**Plasmodium falciparum PF3D7_1031600, GYF domain-containing protein**

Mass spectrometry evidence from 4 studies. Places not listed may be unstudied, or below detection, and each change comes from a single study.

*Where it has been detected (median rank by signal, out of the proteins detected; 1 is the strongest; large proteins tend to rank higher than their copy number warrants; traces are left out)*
• cultured cells  no. 1700 of 3800 (2 studies, 1500 to 2000)
• gametocytes  no. 2300 of 4300 (1 study)
• asexual blood stage (Plasmodium falciparum with Homo sapiens)  no. 3800 of 5900 (1 study)

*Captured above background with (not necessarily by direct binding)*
• GEXP15-HA-GFP IP vs parental strain IP — anti-GFP immunoprecipitates from soluble extracts of Plasmodium falciparum 3D7 late trophozoites and schizonts — 410x (n=3)